## Os07g0180900 Os07g0180900 protein, Oryza sativa

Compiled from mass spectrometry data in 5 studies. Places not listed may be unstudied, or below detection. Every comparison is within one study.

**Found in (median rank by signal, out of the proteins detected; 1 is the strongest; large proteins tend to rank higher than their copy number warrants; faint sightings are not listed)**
• shoot (Oryza sativa with Rhizoctonia solani) [#95 of 4300 (1 study)]
• shoot [#110 of 4300 (1 study)]
• seedling [#140 of 4200 (1 study)]
• leaf (Oryza sativa with Schizotetranychus oryzae) [#210 of 510 (1 study)]

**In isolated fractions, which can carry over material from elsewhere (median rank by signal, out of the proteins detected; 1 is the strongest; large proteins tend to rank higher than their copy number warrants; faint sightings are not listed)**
• shoot, extracellular vesicles [#20 of 3900 (1 study)]
• shoot, extracellular vesicles (Oryza sativa with Rhizoctonia solani) [#50 of 3300 (1 study)]
• etiolated seedling, plasma membrane [#41 of 1500 (1 study)]
• leaf sheath, plasma membrane [#100 of 1900 (1 study)]
• mature grain, starch granules [#89 of 1200 (1 study)]
• leaf, plasma membrane [#200 of 2000 (1 study)]